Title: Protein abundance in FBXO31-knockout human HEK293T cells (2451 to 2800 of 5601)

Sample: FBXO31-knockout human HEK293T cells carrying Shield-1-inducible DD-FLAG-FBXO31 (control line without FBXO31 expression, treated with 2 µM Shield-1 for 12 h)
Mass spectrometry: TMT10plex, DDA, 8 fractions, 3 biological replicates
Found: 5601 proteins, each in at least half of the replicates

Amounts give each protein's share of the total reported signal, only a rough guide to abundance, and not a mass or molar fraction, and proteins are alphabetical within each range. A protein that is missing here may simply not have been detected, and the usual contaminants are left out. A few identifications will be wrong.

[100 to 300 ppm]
ATG16L1; CDCA8; COX15; FAM114A2; MAPK3; PAWR; PHKA1; SMARCD1.

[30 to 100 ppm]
AAAS; AAMDC; AASDHPPT; AATF; ABI1; ABT1; ACTR10; ADI1; AGTPBP1; AHCTF1; AK6; AKT1; ALDH4A1; ANKRD28; ANKZF1; ANP32B; AP2A2; AP3M1; APP; APPL1; ARF5; ARHGAP17; ARID2.
ARPC5; ASAH1; ASPSCR1; ASS1; ATAD5; ATF1; ATP5F1E; ATP6AP2; ATP6V1D; BAZ2A; BCAT1; BLM; BOLA2; BRD8; BRMS1L; C17orf75; CADM1; CAMK1; CASP7; CBFB; CBR3; CCNA2; CCNH.
CDC123; CDK6; CENPE; CEP55; CERS2; CHD1L; CHID1; CISD2; CKS1B; CMSS1; CNPY3; COG2; COG3; COMMD4; COQ9; CRTAP; CTBP2; CWC15; CYB5B; CYC1; CZIB; DAXX; DCAF1.
DCAF7; DCTN3; DDX11L8; DDX49; DENND4C; DGCR8; DMXL1; DNAJC10; DNAJC19; DOCK4; DPH1; EED; EEFSEC; EIF4A2; EIF4E2; EIF6; ELAVL2; ELMO2; EMC10; EML1; EPS8; ERC1; ERO1B.
EXOSC1; EXOSC3; EXOSC9; FAIM; FAM91A1; FASTKD5; FLAD1; FN3KRP; FNDC3A; FRA10AC1; FRG1; FSAF1; FTO; GABARAP; GABARAPL2; GALNT7; GCDH; GGA2; GLE1; GLYR1; GNPAT; GNS; GPX4.
GRK2; GTF3C3; GYG1; H2AC25; HACL1; HAUS5; HAX1; HDGFL3; HDHD5; HELZ; HTATIP2; ILK; IRF2BP2; ITCH; JMY; JPT1; KATNB1; KCTD3; KHDRBS3; KIF3A; KIFC1; KLHL15; LACTB2.
LCLAT1; LEO1; LIN7C; LLPH; LNPK; LSM12; LSR; LYPLA1; LYPLAL1; MAGT1; MAOA; MAP1LC3B; MAP2K4; MAPKAPK2; MAPRE2; MARCKSL1; MARK3; MAT2B; MED4; MFN1; MICALL1; MIPEP; MIS18A.
MMTAG2; MNAT1; MRPL46; MRPL47; MRPS10; MRPS16; MRPS18B; MRPS25; MRPS28; MRPS34; MTCH2; MTMR6; MYO5A; NCBP3; NDUFA12; NDUFS4; NDUFS6; NDUFS7; NDUFS8; NECTIN2; NEFL; NELFA; NENF.
NME3; NOSIP; NSA2; NSD3; NSMCE3; NT5C3A; NTPCR; NUDT12; NUMB; NUP160; NUP37; NUP42; OGFOD1; ORC4; OSBPL3; OSGEP; OXSR1; PACSIN3; PALLD; PALS1; PARD3; PARP2; PATL1.
PCBD1; PCF11; PCYOX1; PDCD6; PDHX; PDK3; PDXK; PEX14; PFKFB2; PGRMC2; PI4KB; PIP4K2B; PKN1; PLEKHA5; PLPBP; PMVK; POLE2; POLRMT; PPA2; PPIE; PPP6C; PPP6R3; PRC1.
PREPL; PRKAR2B; PRKRIP1; PRMT3; PSMD9; PSPH; PSTPIP2; PTK7; PTPN13; PTPN23; PWP1; RAB1B; RAD51AP1; RALA; RALGAPA1; RAP1B; RARS2; REEP4; REPS1; RICTOR; RINT1; RIOK2; RNASEH2A.
RNGTT; RPL7L1; RPP38; RPS27; RRP36; RRP9; RSF1; RTF2; S100A13; SAMD4B; SAP30BP; SCAF1; SCRN1; SEC11A; SEC13; SEC24B; SENP3; SERPINB6; SFXN2; SFXN4; SH3BGRL; SLC27A4; SLC7A5.
SLX9; SMAD5; SMAP1; SMC5; SMG1; SMG8; SMG9; SNRPG; SNUPN; SNX9; SPOUT1; SPTLC2; SRCAP; SRGAP2; SRRM1; SRSF5; SSR1; STK10; STK38L; STK4; SYNRG; TARBP1; TASOR.
TBC1D10B; TBC1D13; TBCC; TERF2IP; TEX30; THOC6; TIMMDC1; TKFC; TM9SF4; TMCO1; TMX2; TOR1AIP2; TOX4; TRAPPC8; TRMT11; TRMT112; TSPYL1; TTC5; TUBB6; TXNDC12; UBA5; UBE2Q1; UBE2Z.
UBR1; UFC1; UNG; USP22; VAMP7; VMP1; VPS13C; VPS25; WDR4; WDR5; WDR77; WTAP; XPO4; XPO6; XRCC4; ZC3H7B; ZNF512; ZNF629; ZNHIT6; ZYX.